## G2 and S phase-expressed protein 1 (GTSE1), Homo sapiens [Q9NYZ3] (entries 1 to 202 of 405)

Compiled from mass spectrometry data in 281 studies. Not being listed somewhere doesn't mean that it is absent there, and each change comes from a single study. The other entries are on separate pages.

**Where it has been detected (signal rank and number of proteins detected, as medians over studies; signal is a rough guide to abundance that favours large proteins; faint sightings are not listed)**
- A549 cells (Homo sapiens with Influenza B virus) [#910 of 5300 (1 study)]
- CD8+ CAR-T cells [#1200 of 6400 (1 study)]
- RC-K8 cells [#1900 of 7800 (1 study)]
- OVCAR-8 cells [#2000 of 6600 (1 study)]
- Flp-In T-REx 293 cells [#2200 of 8300 (1 study)]
- BE(2)-C cells [#2400 of 7400 (1 study)]
- JJN-3 cells [#2800 of 8400 (1 study)]
- MOLT-4 cells [#2300 of 5600 (2 studies, 2200 to 2500)]
- KM12 cells [#2300 of 5500 (2 studies, 2100 to 2600)]
- cultured cancer cells [#2900 of 8300 (1 study)]
- MelJuSo cells [#2600 of 6700 (1 study)]
- NCI-H929 cells [#3000 of 8500 (1 study)]
- colon cancer cells [#2500 of 6100 (1 study)]
- SNU-C5 cells (Homo sapiens with Escherichia coli) [#3200 of 9100 (1 study)]
- T-REx-293 cells [#3300 of 8900 (1 study)]
- OCI-Ly1 cells [#3100 of 7900 (1 study)]
- LX-2 cells [#3000 of 7300 (2 studies, 2400 to 3500)]
- SNU-C5 cells [#3100 of 8000 (1 study)]
- SEM cells [#3200 of 8100 (1 study)]
- KBM-7 cells [#3100 of 7500 (1 study)]
- DLD-1 cells [#3600 of 9300 (2 studies, 3100 to 4100)]
- RKO cells [#3200 of 7000 (3 studies, 3100 to 4000)]
- MDA-MB-231 cells [#3200 of 7100 (6 studies, 2300 to 5900)]
- MDA-MB-468 cells [#3100 of 6700 (3 studies, 2300 to 4200)]
- THP-1 cells [#3100 of 6300 (4 studies, 1600 to 3900)]
- MM.1S cells [#3300 of 7000 (3 studies, 3200 to 4200)]
- D283 Med cells [#3800 of 9600 (1 study)]
- 22Rv1 cells [#2800 of 4900 (3 studies, 1900 to 3900)]
- 1321N1 cells [#4100 of 11000 (1 study)]
- Jurkat cells [#3400 of 7500 (9 studies, middle half 3200 to 4000)]
- trophectoderm-like cells [#3700 of 8600 (1 study)]
- HUVEC-CS cells [#3100 of 5900 (1 study)]
- NALM-6 cells [#3600 of 8100 (1 study)]
- OVSAHO cells [#2900 of 5000 (1 study)]
- osteosarcoma cells [#3500 of 7100 (1 study)]
- HAP1 cells [#3500 of 7100 (9 studies, middle half 2600 to 3800)]
- MDA-MB-231-LM2 cells [#3100 of 5600 (1 study)]
- SK-MEL-28 cells [#4300 of 11000 (1 study)]
- H441 cells [#3700 of 7700 (2 studies, 3500 to 3900)]
- HEK293T cells [#3600 of 7200 (18 studies, middle half 3000 to 4200)]
- hESC-derived organoids [#3600 of 7200 (1 study)]
- SUM159PT cells [#3600 of 6800 (2 studies, 2700 to 4400)]
- NB1 cells [#4000 of 8300 (2 studies, 3900 to 4000)]
- Flp-In 293 cells [#3800 of 7700 (1 study)]
- lymphoma cell lines [#4200 of 9100 (1 study)]
- HEK293 Flp-In cells [#4000 of 8400 (1 study)]
- U937 cells [#3600 of 6800 (2 studies, 3200 to 4100)]
- AC16 cells (Homo sapiens with Severe acute respiratory syndrome coronavirus 2) [#2900 of 4400 (1 study)]
- HK-2 cells (Homo sapiens with Severe acute respiratory syndrome coronavirus 2) [#2900 of 4300 (1 study)]
- SK-N-BE(2) cells (Homo sapiens with Human alphaherpesvirus 3) [#3300 of 5600 (1 study)]
- K562 cells [#3800 of 7500 (11 studies, middle half 3400 to 4400)]
- embryoid bodies [#4300 of 9500 (1 study)]
- H9 embryonic stem cells [#3000 of 4600 (1 study)]
- AC16 cells [#3600 of 6500 (2 studies, 3400 to 3800)]
- SW1990 cells [#3800 of 7000 (1 study)]
- SH-SY5Y cells [#4300 of 8900 (4 studies, 2700 to 5600)]
- Merkel cell carcinoma xenograft tumor (Homo sapiens with Mus musculus) [#4700 of 11000 (1 study)]
- HEK293 cells [#3900 of 7200 (23 studies, middle half 2500 to 4300)]
- IMR-90 cells [#4300 of 8800 (1 study)]
- neural progenitor cells [#4000 of 7500 (2 studies, 3900 to 4000)]
- NCI-H660 cells [#4400 of 9500 (1 study)]
- T-ALL cells [#4000 of 7500 (1 study)]
- SW480 cells [#4200 of 8000 (2 studies, 3700 to 4600)]
- HMC3 cells [#4200 of 8100 (2 studies, 3700 to 4600)]
- JHOC-5 cells [#3900 of 6900 (2 studies, 3100 to 4600)]
- SKOV3-IP1 cells [#3700 of 6300 (1 study)]
- EGI-1 cells [#3600 of 5800 (1 study)]
- PANC-1 cells [#4200 of 8200 (2 studies, 3900 to 4600)]
- MD55A3 cells [#4100 of 7700 (1 study)]
- CD4+ T cells [#4200 of 7700 (1 study)]
- Ramos cells [#3600 of 5700 (2 studies, 2600 to 4600)]
- MAST109 cells [#4500 of 8700 (1 study)]
- HCT116 cells [#4000 of 6700 (8 studies, middle half 3700 to 4500)]
- ES-2 cells [#3400 of 4800 (1 study)]
- MEG-01 cells [#4300 of 7400 (1 study)]
- LS174T cells [#3900 of 6000 (1 study)]
- A375 cells [#4500 of 7900 (2 studies, 3700 to 5200)]
- LP-1 cells [#4600 of 8100 (1 study)]
- NCI-H2030 cells [#4500 of 7900 (1 study)]
- Huh7 cells [#5000 of 9800 (3 studies, 4200 to 6000)]
- A549 cells [#4500 of 8000 (3 studies, 3400 to 5900)]
- GAMG cells [#4400 of 7400 (1 study)]
- SW620 cells [#4200 of 6800 (1 study)]
- Hs 578T cells [#3800 of 5500 (1 study)]
- U-87 MG cells [#4500 of 7900 (2 studies, 4000 to 5100)]
- induced pluripotent stem cells [#4500 of 7900 (8 studies, middle half 4300 to 4800)]
- HCT-15 cells [#3800 of 5400 (1 study)]
- glioma stem cells [#4700 of 8500 (2 studies, 3000 to 6400)]
- KM12C cells [#4300 of 6800 (1 study)]
- BT-549 cells [#4100 of 6100 (2 studies, 3200 to 5000)]
- RPMI-8226 cells [#4100 of 6200 (2 studies, 3200 to 5000)]
- giant cell tumor of bone cells [#4400 of 7000 (1 study)]
- Hep3B2.1-7 cells [#4300 of 6600 (1 study)]
- Mast97 cells [#4900 of 8700 (1 study)]
- embryonic stem cells [#4500 of 7200 (3 studies, 3800 to 4800)]
- SET-2 cells [#4100 of 5900 (1 study)]
- SK-N-BE(2) cells [#4600 of 7600 (1 study)]
- KM12SM cells [#4400 of 6700 (1 study)]
- OPM-2 cells [#4800 of 8100 (1 study)]
- U1 cells (Homo sapiens with Human immunodeficiency virus 1) [#4300 of 6400 (1 study)]
- Ishikawa cells [#4400 of 6800 (1 study)]
- NCI-H1568 cells [#4600 of 7200 (1 study)]
- U2OS cells [#4800 of 8000 (5 studies, 3700 to 4900)]
- LS180 cells [#5700 of 11000 (1 study)]
- HPAC cells [#4300 of 6100 (1 study)]
- MCF7 cells [#5000 of 8300 (5 studies, 4300 to 5400)]
- cancer cell lines [#4700 of 7300 (1 study)]
- SaOS-2 cells [#4600 of 7000 (1 study)]
- HFFF-TERT fibroblasts (Homo sapiens with Human betaherpesvirus 5) [#4900 of 7800 (1 study)]
- glioblastoma cells [#4700 of 7200 (1 study)]
- PC-3 cells [#4900 of 7700 (2 studies, 4300 to 5500)]
- Huh7 cells (Homo sapiens with MERS coronavirus) [#4600 of 6900 (1 study)]
- fibroblasts (Homo sapiens with Human betaherpesvirus 5) [#4700 of 6900 (1 study)]
- MCF10A cells [#4900 of 7500 (2 studies, 3800 to 5900)]
- prostate cancer cells [#5500 of 9600 (1 study)]
- MFM223 and MDA-MB-231 cells [#4700 of 6900 (1 study)]
- bone marrow mesenchymal stem cells [#4800 of 7100 (1 study)]
- HFFF-TERT fibroblasts (Homo sapiens with Vaccinia virus) [#4800 of 6900 (2 studies, 4000 to 5500)]
- LNCaP cells [#5400 of 8800 (1 study)]
- Calu-3 cells (Homo sapiens with Severe acute respiratory syndrome coronavirus 2) [#5000 of 7400 (1 study)]
- QBI-293 cells [#4800 of 7000 (1 study)]
- COR-L24 cells [#5500 of 8500 (1 study)]
- BT-20 cells [#5400 of 8100 (1 study)]
- foreskin fibroblasts [#5700 of 9000 (1 study)]
- KCNR cells [#5600 of 8700 (1 study)]
- NCI-H1975 cells [#5300 of 7900 (1 study)]
- SU.86.86 cells [#5400 of 7900 (1 study)]
- LPS141 cells [#5500 of 8200 (1 study)]
- MEL202 R625G-DEG cells [#5400 of 7900 (1 study)]
- HaCaT cells [#5900 of 9000 (2 studies, 5200 to 6600)]
- iPSC-derived cardiomyocytes [#7400 of 11000 (1 study)]

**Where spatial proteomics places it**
- nucleus (UniProt gives cytoplasm and cytoskeleton) [NCI-H1568 cells, NCI-H1975 cells, Flp-In 293 cells]

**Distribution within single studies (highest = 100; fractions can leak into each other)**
- haematopoietic and lymphoid cancer cell lines 100, bone cancer cell lines 43, endometrium cancer cell lines 42, lung cancer cell lines 41, down to biliary tract cancer cell lines 18
- BT-549 cells 100, HCC1569 cells 75, HCC70 cells 68, HCC1187 cells 68, down to MCF7 cells 42
- HCC38 cells 100, HCC1143 cells 91, SUM149PT cells 89, CAL-51 cells 85, down to HCC1419 cells 39
- RKO cells 100, induced pluripotent stem cells 42, HT-29 cells 27
- MOLT-17 cells 100, COG-LL-317 cells 53, CCRF-CEM cells 45, DND-41 cells 41, down to ALL-SIL cells 17
- Jurkat cells 100, HEK293T cells 100, CAL-33 cells 45, SK-N-AS cells 35
- HuH-6 cells 100, HLE cells 67, PH5CH hepatocytes 65, Huh7 cells 51, down to PLC/PRF/5 cells 14
- Huh-6 cells 100, HLE cells 67, PH5CH-LTm cells 67, PH5CH cells 65, down to PLC/PRF/5 cells 14

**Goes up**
- human A1847 ovarian cancer cells | dBET6-resistant vs parental | 1.8-fold (n=4)
- human A1847 ovarian cancer cells | thalidomide-degrader-resistant vs parental | 1.6-fold (n=4)
- human A375 melanoma cells | gemcitabine (20 nM, 24 h) vs untreated | 2.1-fold (n=3)
- human A375 melanoma cells | CR-1-31-B (10 nM, 36 h) vs DMSO | 2.6-fold (n=4)
- human A549 cells | PR8 wild-type influenza A virus infection vs mock | quantified only in PR8 wild type (n=6)
- primary B cells isolated from human peripheral blood and cultured | EBV infection (4 days) vs uninfected | 16-fold (n=3)
- primary B cells isolated from human peripheral blood and cultured | EBV infection (7 days) vs uninfected | 13-fold (n=3)
- primary B cells isolated from human peripheral blood and cultured | EBV infection (14 days) vs uninfected | 9.4-fold (n=3)
- primary B cells isolated from human peripheral blood and cultured | EBV infection (28 days) vs uninfected | 7.3-fold (n=3)
- cultured human cells | covalent PIN1 inhibitor CL71 vs DMSO | 1.4-fold (n=2)
- human cultured cells | cysteine vs untreated | 1.8-fold (n=3)
- human EW-22 Ewing sarcoma cells with doxycycline-inducible EWSR1-FLI1 shRNA | doxycycline-induced EWSR1-FLI1 knockdown vs untreated | 1.7-fold (n=3)
- human fibroblast cells | Sendai virus (6 h) vs uninfected | 1.4-fold (n=2)
- human fibroblast cells | Sendai virus (8 h) vs uninfected | 1.6-fold (n=2)
- human HCT116 colorectal cancer cells | BRG1 knockout after 8 months vs early time point | 1.3-fold (n=2)
- human FreeStyle 293-F (HEK293) suspension cells | AAV5 triple transfection (72 h) vs mock transfection | 2.1-fold (n=3)
- human HEK-293 cells with a doxycycline-inducible GFP-TDP-43 wild type transgene | doxycycline induction of GFP-TDP-43 wild type vs uninduced | 2.4-fold (n=4)
- human HEK293 cells | COX6B1 knockout vs wild type | 1.6-fold (n=3)
- human HEK293 cells | SDHA knockout vs control | 1.7-fold (n=3)
- human HEK293 wild-type cells | hypoxia (1% O2, 1 week) vs normoxia (21% O2) | 1.9-fold (n=3)
- human HEK293T cells | MLN4924 (2 µM, 24 h) vs DMSO | 2.1-fold (n=3)
- human HEK293T cells | chronic heat stress 39 °C for 1 day vs 37 °C, wild type | 2-fold (n=3)
- human HEK293T cells | chronic heat stress 39 °C for 1 day vs 37 °C, Hsp90α knockout | 2-fold (n=3)
- human HEK293T cells | chronic heat stress 39 °C for 4 days vs 37 °C, Hsp90α knockout | 1.8-fold (n=3)
- human HEK293T cells | MG132 vs DMSO in complete medium | 1.6-fold (n=4)
- human HEK293T cells | MLN4924 vs DMSO in complete medium | 2.7-fold (n=4)
- human HEK293T cells | MLN4924 vs DMSO in cysteine-free medium | 2.5-fold (n=4)
- human HFF-1 foreskin fibroblasts | HCMV infection (48 h) vs mock, in wild-type cells | quantified only in WT HCMV 48h (n=4)
- human HT-1080 cells | NCGC-6782 (1 µM, 24 h) vs DMSO | 2.6-fold (n=4)
- human hTERT-RPE-1 cells synchronised with palbociclib | 6 h (S phase) vs 0 h after release from palbociclib arrest | 2-fold (n=2)
- human hTERT-RPE-1 cells synchronised with palbociclib | 10 h (G2) vs 0 h after release from palbociclib arrest | 4.2-fold (n=2)
- human hTERT-RPE-1 cells synchronised with palbociclib | 15 h (M/early G1) vs 0 h after release from palbociclib arrest | 5.5-fold (n=2)
- human induced pluripotent stem cells 201B7 vs human dermal fibroblasts HDF1388 in culture | iPSC 201B7 vs parental dermal fibroblasts | 4-fold (n=3)
- human induced pluripotent stem cells differentiated into keratinocytes in culture | passage 0 vs day 17 of differentiation | 1.7-fold (n=5)
- human K029A melanoma cells | pitavastatin plus GGPP vs pitavastatin alone, in BRAF-inhibitor resistant cells | 1.7-fold (n=3)
- early-stage non-small cell lung cancer tumours | squamous cell carcinoma vs adenocarcinoma | 1.5-fold (n=32)
- early-stage non-small cell lung cancer tumours | large cell carcinoma vs adenocarcinoma | 1.6-fold (n=22)
- early-stage non-small cell lung cancer tumours | large cell neuroendocrine carcinoma vs adenocarcinoma | 2.3-fold (n=10)
- laser-microdissected cells from FFPE lymph node tissue of a patient with composite lymphoma | classical Hodgkin lymphoma cells vs germinal centre B cells | quantified only in cHL (n=4, technical repeats)
- human MEL202 uveal melanoma cells with SF3B1 R625G mutation | talazoparib (50 nM, 48 h) vs DMSO | 2.3-fold (n=3)
- human MEL202 R625G-DEG (SF3B1 revertant, degron knock-in) uveal melanoma cells | talazoparib (50 nM, 48 h) vs DMSO | 1.6-fold (n=2)
- human NB1 neuroblastoma cells | ALKAL2 (24 h) vs untreated | 1.5-fold (n=2)
- human OV231 ovarian cancer cells | wheldone (1 µM, 24 h) vs DMSO | 2.2-fold (n=3)
- human OV81.2 ovarian cancer cells | wheldone (1 µM, 24 h) vs DMSO | 2.2-fold (n=3)
- human OVCAR3 ovarian cancer cells | wheldone (1 µM, 24 h) vs DMSO | 1.8-fold (n=3)
- human PaTu-8902 pancreatic cancer cells | 500 nM brequinar (24 h) vs DMSO | 1.5-fold (n=3)
- human PaTu-8902 pancreatic cancer cells | 5 uM brequinar (24 h) vs DMSO | 1.6-fold (n=3)
- human PaTu-8902 pancreatic cancer cells | 500 nM brequinar (7 days) vs DMSO | 1.6-fold (n=3)
- human PaTu-8902 pancreatic cancer cells | 5 uM brequinar (7 days) vs DMSO | 2.2-fold (n=3)
- human SK-N-BE2 neuroblastoma cells | VZV infection (48 h) vs uninfected | 2.1-fold (n=12)
- human SK-N-BE2 neuroblastoma cells | VZV infection (30 h) vs uninfected | 2.3-fold (n=4)
- human SKOV3-IP1 ovarian cancer cells | 500 nM decitabine vs untreated | 2.3-fold (n=3)
- human SW620 colorectal adenocarcinoma cells expressing HLA-A*03:01 | chemotherapy vs DMSO | 1.6-fold (n=3)
- human U1 promonocytic cells latently infected with HIV-1 | DON plus prostratin vs untreated | 1.4-fold (n=3)
- human U251 glioblastoma cells under continuous temozolomide treatment | temozolomide for 3 days vs untreated | 2.4-fold (n=5)
- human U251 glioblastoma cells under continuous temozolomide treatment | temozolomide for 6 days vs untreated | 2.6-fold (n=5)
- human U251 glioblastoma cells under continuous temozolomide treatment | temozolomide for 21 days vs untreated | 1.8-fold (n=5)
- human U937 promonocytic cells | DON vs untreated | 1.3-fold (n=3)
- human U937 promonocytic cells | DON plus prostratin vs untreated | 1.4-fold (n=3)

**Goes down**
- human 1BR3-hTERT immortalized fibroblasts | 6 Gy irradiation (48 h) vs untreated, in PBRM1 knockout cells | 3.3-fold (n=2)
- human 22Rv1 prostate cancer cells | PeS-9 (4 µM, 48 h) vs DMSO vehicle | 3.4-fold (n=3)
- human A375 melanoma cells | gemcitabine plus JNK-IN-8 vs gemcitabine alone | 2.5-fold (n=3)